# Os01g0710000, Os01g0710000 protein, Oryza sativa

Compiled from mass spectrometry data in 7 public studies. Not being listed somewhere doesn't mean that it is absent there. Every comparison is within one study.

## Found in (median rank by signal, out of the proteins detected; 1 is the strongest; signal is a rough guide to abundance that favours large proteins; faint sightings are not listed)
• shoot (Oryza sativa with Rhizoctonia solani) | #260 of 4300 (1 study)
• shoot | #310 of 4300 (1 study)
• leaf | #1100 of 7500 (5 studies, 660 to 5100)
• seed | #1400 of 6000 (1 study)
• seedling | #1300 of 4200 (1 study)

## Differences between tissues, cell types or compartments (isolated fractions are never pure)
• Oryza sativa; seed vs leaf: 1.6× lower (n=3)